RAB3C Ras-related protein Rab-3 in Macaca mulatta [F7CYU0]

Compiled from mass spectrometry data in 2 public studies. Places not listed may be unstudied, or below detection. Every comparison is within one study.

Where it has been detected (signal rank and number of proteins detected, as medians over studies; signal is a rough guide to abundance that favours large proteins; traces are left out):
• hippocampus — no. 150 of 5800 (1 study)
• supramarginal gyrus — no. 170 of 6200 (1 study)
• frontal pole — no. 360 of 6000 (1 study)
• superior temporal gyrus — no. 440 of 6000 (1 study)
• pituitary gland — no. 610 of 7200 (1 study)
• hypothalamus — no. 640 of 6100 (1 study)
• entorhinal cortex — no. 360 of 1300 (1 study)
• stomach — no. 850 of 6600 (1 study)
• dorsolateral prefrontal cortex — no. 420 of 1100 (1 study)
• cecum — no. 1100 of 6500 (1 study)
• adrenal gland — no. 1200 of 7100 (1 study)
• primary visual cortex — no. 650 of 1200 (1 study)
• ovary — no. 1500 of 4400 (1 study)
• carotid artery — no. 2700 of 4500 (1 study)